Tryptophan--tRNA ligase, cytoplasmic (WARS) in Gallus gallus [E1C2Z5]

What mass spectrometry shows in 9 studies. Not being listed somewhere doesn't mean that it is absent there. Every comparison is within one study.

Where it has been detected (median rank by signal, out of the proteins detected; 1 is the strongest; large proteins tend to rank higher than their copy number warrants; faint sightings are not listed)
  bursa of Fabricius (Gallus gallus with Reticuloendotheliosis virus) [#1000 of 5600 (1 study)]
  DT40 cells [#990 of 5100 (2 studies, 810 to 1200)]
  brain [#1300 of 6300 (1 study)]
  midbrain [#1700 of 5800 (1 study)]
  chondrogenic micromass culture [#2000 of 5900 (1 study)]
  embryonic fibroblasts [#1500 of 2300 (1 study)]
  liver [#2700 of 5300 (1 study)]

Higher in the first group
  chondrogenic micromass cultures from chicken embryonic limb bud chondroprogenitor cells | day 15 vs day 1 of chondrogenic culture | 1.7-fold (n=3)

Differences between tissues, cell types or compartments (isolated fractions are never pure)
  Gallus gallus embryo cells | migrasomes (trypsin) vs cell body | 1.4-fold lower (n=2)